Cdc42 effector protein 2 (B3KUZ5), Homo sapiens

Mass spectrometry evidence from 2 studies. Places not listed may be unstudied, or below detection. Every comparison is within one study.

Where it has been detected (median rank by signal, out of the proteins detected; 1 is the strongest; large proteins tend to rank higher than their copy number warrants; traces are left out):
- coronary artery smooth muscle cells: rank 1300 of 3800 (1 study)

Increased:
- human gingival fibroblasts cultured in vitro | HSV-1 infection 36 h vs 0 h | 2.1x (n=3)
- human gingival fibroblasts cultured in vitro | HSV-1 infection 48 h vs 0 h | 2.2x (n=3)
- human gingival fibroblasts cultured in vitro | HSV-1 infection 72 h vs 0 h | 2.4x (n=3)